Title: ARHGEF6 – Rho guanine nucleotide exchange factor 6 in Gallus gallus [Q5ZLR6]

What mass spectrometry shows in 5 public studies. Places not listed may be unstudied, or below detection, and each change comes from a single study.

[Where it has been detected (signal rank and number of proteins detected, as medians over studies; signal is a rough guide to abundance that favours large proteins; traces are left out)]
bursa of Fabricius (Gallus gallus with Reticuloendotheliosis virus)  #410 of 5600 (1 study)
DT40 cells  #850 of 5100 (2 studies, 540 to 1200)
chondrogenic micromass culture  #1900 of 5900 (1 study)

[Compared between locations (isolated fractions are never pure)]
migrasomes (collagen) vs cell body [Gallus gallus embryo cells]: 1.5× higher (n=3)